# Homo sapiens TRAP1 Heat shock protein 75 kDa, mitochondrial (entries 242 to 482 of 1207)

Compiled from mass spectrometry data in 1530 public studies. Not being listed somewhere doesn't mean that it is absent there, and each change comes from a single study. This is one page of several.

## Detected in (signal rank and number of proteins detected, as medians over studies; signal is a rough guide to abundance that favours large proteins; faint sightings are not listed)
- MNT-1 cells: rank 330 of 5800 (2 studies, 300 to 360)
- HaCaT cells (Homo sapiens with Human alphaherpesvirus 1): rank 330 of 5800 (1 study)
- breast tumor: rank 280 of 4100 (7 studies, 14 to 730)
- NT2 cells: rank 350 of 6100 (2 studies, 33 to 660)
- SEM cells: rank 400 of 8100 (1 study)
- OV231 cells: rank 380 of 7200 (1 study)
- tumor pericytes: rank 330 of 5600 (1 study)
- OCI-AML5 cells: rank 340 of 5900 (1 study)
- MD55A3 cells: rank 390 of 7700 (1 study)
- H1299 cells: rank 380 of 7300 (3 studies, 290 to 830)
- placenta: rank 200 of 2100 (2 studies, 120 to 290)
- iPSC-derived neural stem cells (Homo sapiens with Dengue virus): rank 180 of 1500 (1 study)
- DLD-1 cells: rank 300 of 4200 (8 studies, middle half 270 to 390)
- THP-1 cells (Homo sapiens with Semliki Forest virus): rank 320 of 4900 (1 study)
- NCI-H1975 cells: rank 340 of 5500 (2 studies, 210 to 480)
- cervical squamous cell carcinoma cells: rank 370 of 6300 (1 study)
- liver spheroids: rank 280 of 3700 (2 studies, 240 to 330)
- MEL202 R625G-DEG cells: rank 420 of 7900 (1 study)
- MV4-11 cells: rank 380 of 6300 (6 studies, 41 to 500)
- SET-2 cells: rank 360 of 5900 (1 study)
- RC-K8 cells: rank 420 of 7800 (1 study)
- SK-MEL-28 cells: rank 400 of 7000 (2 studies, 270 to 530)
- RMG-1 cells: rank 240 of 2500 (1 study)
- SKM-1 cells: rank 370 of 6000 (1 study)
- KURAMOCHI cells: rank 340 of 5100 (1 study)
- OE33 cells: rank 330 of 4600 (2 studies, 160 to 500)
- dermal microvascular endothelial cells: rank 400 of 6700 (2 studies, 40 to 750)
- imBMEP-A cells: rank 290 of 3500 (1 study)
- ML-2 cells: rank 370 of 5800 (1 study)
- MCF10A cells: rank 290 of 3400 (11 studies, middle half 200 to 330)
- tear fluid: rank 270 of 3000 (3 studies, 170 to 1400)
- TEX cells: rank 410 of 6800 (1 study)
- skin dermal-epidermal junction: rank 150 of 920 (1 study)
- PL-21 cells: rank 380 of 5700 (1 study)
- iPSC-derived cardiomyocyte differentiation culture: rank 330 of 4400 (1 study)
- C-28/I2 cells: rank 310 of 3800 (1 study)
- MM6 cells: rank 390 of 5900 (1 study)
- ReN-derived astrocytes: rank 250 of 2300 (1 study)
- OVSAHO cells: rank 360 of 5000 (1 study)
- PC-3 cells: rank 390 of 5800 (10 studies, middle half 260 to 510)
- Huh7 cells (Homo sapiens with Severe acute respiratory syndrome coronavirus 2): rank 400 of 5900 (2 studies, 200 to 590)
- SH-SY5Y cells: rank 440 of 7100 (15 studies, middle half 140 to 880)
- renal proximal tubular epithelial cells: rank 450 of 7500 (1 study)
- MM.1S cells: rank 390 of 5600 (8 studies, middle half 240 to 590)
- MDA-MB-436 cells: rank 210 of 1600 (1 study)
- iPSC-derived neurons: rank 440 of 6800 (6 studies, 330 to 760)
- C3A cells: rank 310 of 3400 (1 study)
- U2OS cells: rank 370 of 4800 (20 studies, middle half 280 to 590)
- WaGa cells (Homo sapiens with Merkel cell polyomavirus): rank 340 of 4200 (1 study)
- CA1 region of hippocampus: rank 390 of 5300 (1 study)
- neuroblastoma cells: rank 280 of 2700 (2 studies, 250 to 310)
- glioblastoma stem cells: rank 290 of 2900 (2 studies, 160 to 420)
- metastatic pancreatic ductal adenocarcinoma tumor: rank 450 of 7000 (1 study)
- HCCLM3 cells: rank 410 of 5800 (1 study)
- iPSC-derived dopaminergic neurons: rank 500 of 8800 (1 study)
- colorectal tumor: rank 340 of 4000 (5 studies, 16 to 700)
- ovarian carcinoma: rank 360 of 4400 (1 study)
- MDA-MB-468 cells: rank 400 of 5600 (5 studies, 370 to 470)
- BLM cells: rank 480 of 7700 (1 study)
- testis: rank 340 of 3900 (2 studies, 290 to 380)
- naive pluripotent stem cells: rank 360 of 4300 (1 study)
- OCI-AML3 cells: rank 360 of 4300 (3 studies, 250 to 510)
- Patu-T cells: rank 290 of 2800 (1 study)
- HCC827 cells: rank 370 of 4500 (2 studies, 180 to 560)
- A431/CCKBR cells: rank 330 of 3500 (1 study)
- Caco-2 cells: rank 370 of 4500 (7 studies, 44 to 580)
- renal proximal tubular epithelial cells (Homo sapiens with BK polyomavirus): rank 480 of 7500 (1 study)
- HSMM-C3 cells: rank 350 of 4100 (1 study)
- kidney cortex: rank 380 of 4600 (2 studies, 320 to 440)
- iPS cells: rank 320 of 3400 (5 studies, 41 to 350)
- IGROV1 cells: rank 400 of 5200 (1 study)
- UT-7 cells: rank 430 of 5900 (1 study)
- cardiac organoids: rank 400 of 5200 (2 studies, 120 to 700)
- SUIT-2.028 cells: rank 230 of 1700 (1 study)
- RS4;11 cells: rank 430 of 5800 (1 study)
- MelJuSo cells: rank 400 of 5000 (2 studies, 340 to 460)
- C1R cells: rank 270 of 2200 (1 study)
- MDA-MB-415 cells: rank 360 of 4000 (1 study)
- VM-Cub-1 cells: rank 280 of 2400 (1 study)
- MOLM-13 cells: rank 400 of 4800 (4 studies, 55 to 840)
- H292 cells: rank 230 of 1700 (1 study)
- iPSC-derived neuronal cells: rank 500 of 7600 (1 study)
- Ewing sarcoma cells: rank 490 of 7300 (1 study)
- Ramos cells: rank 390 of 4500 (5 studies, 270 to 640)
- HEL92.1.7 cells: rank 440 of 5800 (1 study)
- Kasumi-1 cells: rank 390 of 4500 (3 studies, 240 to 460)
- BPH1 cells: rank 230 of 1600 (1 study)
- HUVEC-CS cells: rank 450 of 5900 (1 study)
- BT-20 cells: rank 460 of 6000 (2 studies, 280 to 630)
- mammary epithelial and breast cancer cell lines: rank 390 of 4300 (1 study)
- bone marrow plasma cells: rank 420 of 4900 (2 studies, 260 to 570)
- A375 cells: rank 440 of 5500 (15 studies, middle half 260 to 530)
- hTERT RPE-1 cells: rank 500 of 7100 (3 studies, 120 to 840)
- JHOC-5 cells: rank 490 of 6900 (2 studies, 390 to 600)
- WM239A cells: rank 500 of 7200 (1 study)
- astrocytes (Homo sapiens with Human immunodeficiency virus 1 with Severe acute respiratory syndrome coronavirus 2): rank 440 of 5600 (1 study)
- SeAx cells: rank 350 of 3500 (1 study)
- CD8+ CAR-T cells: rank 480 of 6400 (1 study)
- cholangiocytes: rank 520 of 7500 (1 study)
- premotor cortex: rank 360 of 3700 (1 study)
- CD4+ CAR-T cells: rank 430 of 5100 (1 study)
- U1 cells (Homo sapiens with Human immunodeficiency virus 1): rank 480 of 6400 (1 study)
- retinal pigment epithelium: rank 510 of 7100 (1 study)
- lung adenocarcinoma cells: rank 510 of 7100 (2 studies, 21 to 1000)
- KM12 cells: rank 450 of 5500 (2 studies, 420 to 480)
- A549 cells (Homo sapiens with Influenza B virus): rank 440 of 5300 (1 study)
- HEK293T cells (Homo sapiens with Human immunodeficiency virus 2): rank 170 of 810 (1 study)
- MEG-01 cells: rank 520 of 7300 (2 studies, 290 to 760)
- valve interstitial cells: rank 530 of 7600 (1 study)
- PeTa cells: rank 380 of 3700 (1 study)
- entorhinal cortex: rank 430 of 4800 (1 study)
- LPS141 cells: rank 510 of 6600 (1 study)
- HT-1080 cells: rank 450 of 5000 (5 studies, 240 to 1000)
- HEK293T cells (Homo sapiens with Severe acute respiratory syndrome coronavirus 2): rank 460 of 5200 (1 study)
- HPAF-II cells: rank 330 of 2700 (3 studies, 270 to 400)
- gingival epithelial cells: rank 220 of 1100 (1 study)
- RERF-LC-KJ cells: rank 370 of 3300 (1 study)
- myospheres: rank 320 of 2500 (1 study)
- H9 embryonic stem cells: rank 440 of 4600 (1 study)
- brain: rank 430 of 4500 (4 studies, 93 to 780)
- iPSC-derived cardiomyocytes: rank 440 of 4600 (8 studies, middle half 260 to 530)
- SK-N-SH cells: rank 380 of 3300 (1 study)
- HFFF2 cells (Homo sapiens with Human betaherpesvirus 5): rank 540 of 6800 (1 study)
- B-ALL cells: rank 280 of 1800 (1 study)
- Huh7 xenograft tumor (Homo sapiens with Mus musculus): rank 430 of 4400 (1 study)
- pancreatic cancer cell lines: rank 390 of 3500 (1 study)
- jejunal enteroids: rank 540 of 6700 (1 study)
- 1BR3-hTERT cells: rank 570 of 7400 (1 study)
- SUM159PT cells: rank 490 of 5600 (6 studies, 170 to 560)
- U937 cells: rank 490 of 5400 (6 studies, 250 to 670)
- Mono-Mac-6 cells: rank 510 of 6000 (1 study)
- OVCAR-8 cells: rank 520 of 6000 (3 studies, 300 to 620)
- Hs 766T cells: rank 330 of 2400 (2 studies, 250 to 410)
- LGG275 astrocytoma cells: rank 490 of 5300 (1 study)
- OSU-CLL cells: rank 200 of 840 (1 study)
- pericytes: rank 550 of 6500 (1 study)
- skin-derived mast cells: rank 440 of 4100 (1 study)
- hepatocyte-like cells: rank 390 of 3300 (1 study)
- Panc-1 cells: rank 500 of 5300 (9 studies, middle half 150 to 640)
- A431 cells: rank 540 of 6200 (4 studies, 240 to 710)
- UM-UC-3 cells: rank 440 of 4100 (2 studies, 300 to 590)
- ES-2 cells: rank 480 of 4800 (1 study)
- THP-1 cells: rank 460 of 4400 (20 studies, middle half 340 to 550)
- ChiPS4 cells: rank 430 of 3900 (1 study)
- glioblastoma cells: rank 420 of 3600 (7 studies, 70 to 800)
- ERα-CALUX cells: rank 480 of 4700 (1 study)
- SNU-423 cells: rank 580 of 6600 (1 study)
- temporal cortex: rank 490 of 4800 (2 studies, 160 to 830)
- iPSC-derived podocytes: rank 410 of 3400 (1 study)
- KG-1a cells: rank 550 of 6000 (1 study)
- NBL-S cells: rank 450 of 3900 (1 study)
- left ventricle: rank 510 of 5000 (5 studies, 170 to 770)
- iPSC-derived myoblasts: rank 540 of 5700 (1 study)
- A549 cells (Homo sapiens with Severe acute respiratory syndrome coronavirus 2): rank 460 of 4100 (4 studies, 320 to 720)
- astrocytes (Homo sapiens with Severe acute respiratory syndrome coronavirus 2): rank 540 of 5600 (1 study)
- cortical organoids: rank 500 of 4900 (4 studies, 290 to 620)
- epidermis: rank 360 of 2400 (2 studies, 110 to 600)
- SiHa cells (Homo sapiens with Human papillomavirus type 16): rank 450 of 3900 (1 study)
- PEER cells: rank 420 of 3400 (1 study)
- BxPC-3 cells: rank 420 of 3300 (3 studies, 410 to 570)
- HPNE cells: rank 510 of 4900 (1 study)
- cerebral organoids: rank 530 of 5400 (9 studies, middle half 240 to 590)
- SCC-25 cells: rank 420 of 3300 (1 study)
- MKN cells: rank 340 of 2200 (1 study)
- midbrain organoids: rank 480 of 4400 (2 studies, 450 to 520)
- bone marrow stromal stem cells: rank 440 of 3700 (1 study)
- CuFi-5 cells: rank 440 of 3700 (1 study)
- right atrium: rank 530 of 5200 (2 studies, 480 to 580)
- embryoid bodies: rank 630 of 7200 (1 study)
- heart left ventricle: rank 410 of 3100 (5 studies, 230 to 1200)
- pericytes (Homo sapiens with Human immunodeficiency virus 1 with Severe acute respiratory syndrome coronavirus 2): rank 600 of 6500 (1 study)
- MFM223 and MDA-MB-231 cells: rank 620 of 6900 (1 study)
- PL45 cells: rank 370 of 2500 (1 study)
- medulloblastoma tumor: rank 680 of 8300 (1 study)
- MSTO-211H spheroids: rank 140 of 360 (1 study)
- MDA-MB-231-LM2 cells: rank 560 of 5600 (1 study)
- frontal cortex: rank 470 of 3900 (4 studies, 85 to 1100)
- OE19 cells: rank 430 of 3200 (1 study)
- HBLAK cells: rank 370 of 2400 (1 study)
- H1792 cells: rank 400 of 2900 (1 study)
- occipital artery: rank 490 of 4200 (1 study)
- MKN45 cells: rank 370 of 2400 (1 study)
- EBC-1 cells: rank 530 of 5000 (2 studies, 100 to 960)
- LN-229 cells: rank 410 of 2900 (1 study)
- RD cells (Homo sapiens with Enterovirus A71): rank 390 of 2600 (1 study)
- rectal cancer: rank 480 of 4000 (1 study)
- melanoma: rank 650 of 7300 (3 studies, 62 to 1100)
- iPSC-derived neural stem cells: rank 300 of 1500 (1 study)
- substantia nigra: rank 530 of 4800 (3 studies, 450 to 1100)
- WPMY-1 cells: rank 430 of 3100 (1 study)
- medulloblastoma: rank 680 of 7700 (2 studies, 650 to 700)
- retina: rank 490 of 4100 (2 studies, 190 to 800)
- iPSC-derived cortical neurons: rank 570 of 5500 (2 studies, 240 to 900)
- pancreatic neuroendocrine neoplasm: rank 640 of 7000 (1 study)
- primary hepatocytes: rank 540 of 4900 (3 studies, 440 to 610)
- U-87 MG cells: rank 560 of 5200 (4 studies, 360 to 940)
- SKOV3-IP1 cells: rank 620 of 6300 (1 study)
- pluripotent stem cells: rank 580 of 5600 (1 study)
- DAOY cells: rank 600 of 5900 (2 studies, 490 to 710)
- NCI-H660 cells: rank 760 of 9500 (1 study)
- T-ALL cells: rank 540 of 4800 (2 studies)
- HUVEC: rank 610 of 6000 (7 studies, 49 to 1500)
- hepatic progenitor cells: rank 450 of 3400 (1 study)
- iPSC-derived neural cells: rank 710 of 8300 (1 study)
- hematopoietic stem cells: rank 460 of 3500 (1 study)
- H1975 cells: rank 430 of 3000 (1 study)
- EOL-1 cells: rank 600 of 5900 (1 study)
- NCI-H1568 cells: rank 670 of 7200 (1 study)
- NCI-H2030 cells: rank 590 of 5600 (2 studies, 290 to 890)
- SaOS-2 cells: rank 580 of 5400 (2 studies, 410 to 750)
- Burkitt lymphoma tumor: rank 550 of 4900 (1 study)
- SUIT-2 cells: rank 380 of 2300 (2 studies, 370 to 390)
- liver: rank 540 of 4700 (21 studies, middle half 440 to 820)
- pericytes (Homo sapiens with Severe acute respiratory syndrome coronavirus 2): rank 640 of 6500 (1 study)
- DU145 cells: rank 630 of 6200 (2 studies, 340 to 920)
- ACHN cells: rank 470 of 3400 (1 study)
- PNT1A cells: rank 580 of 5300 (1 study)
- brainstem organoids: rank 440 of 3000 (1 study)
- AML cells: rank 620 of 5800 (4 studies, 470 to 1200)
- MOLT-4 cells: rank 600 of 5600 (2 studies, 390 to 810)
- HBEC3-KT cells: rank 550 of 4600 (1 study)
- HPDE cells: rank 410 of 2500 (1 study)
- hepatocytes: rank 480 of 3500 (7 studies, 300 to 830)
- SK-N-SH cells (Homo sapiens with Japanese encephalitis virus): rank 460 of 3200 (1 study)
- kidney tubules: rank 570 of 5000 (1 study)
- SCC61 cells: rank 470 of 3300 (1 study)
- colorectal adenoma: rank 590 of 5200 (2 studies, 370 to 810)
- OVCAR-3 cells: rank 700 of 7300 (3 studies, 79 to 720)
- SU-DIPGXIII cells: rank 420 of 2600 (1 study)
- Hs 578T cells: rank 620 of 5600 (2 studies)
- CCRF-CEM cells: rank 500 of 3600 (1 study)
- CD8+ T cells: rank 400 of 2400 (4 studies, 13 to 1200)
- AMO-1 cells: rank 520 of 3900 (2 studies, 450 to 590)
- cerebral cortex: rank 610 of 5500 (5 studies, 75 to 700)
- pancreatic stellate cells: rank 540 of 4200 (1 study)
- cortical plate: rank 420 of 2600 (1 study)
- pancreatic islets: rank 570 of 4700 (3 studies, 28 to 1700)
- SK-MEL-147 cells: rank 750 of 8000 (1 study)
- COR-L24 cells: rank 780 of 8500 (1 study)
- liver sinusoidal endothelial cells: rank 700 of 6800 (1 study)
- CaOV3 cells: rank 600 of 5000 (1 study)